Adenylate cyclase 3 (ADCY3), Sus scrofa

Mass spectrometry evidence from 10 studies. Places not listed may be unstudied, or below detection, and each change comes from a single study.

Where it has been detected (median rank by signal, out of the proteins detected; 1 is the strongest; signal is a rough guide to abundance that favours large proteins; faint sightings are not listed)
  skeletal muscle; rank 830 of 3000 (1 study)
  liver; rank 1500 of 5600 (1 study)
  heart left ventricle; rank 1500 of 3500 (1 study)
  endometrium; rank 1900 of 5100 (1 study)
  pancreas; rank 2200 of 6500 (2 studies, 1600 to 2800)
  pancreatic ductal organoids; rank 2500 of 8300 (1 study)
  longissimus dorsi muscle; rank 2000 of 5100 (1 study)
  lung; rank 2600 of 4600 (1 study)
  lung; rank 4000 of 6100 (1 study)

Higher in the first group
  longissimus dorsi muscle of large-body Lijiang pigs; 6 months vs 0 months old, large-body Lijiang pigs: 1.7x (n=3)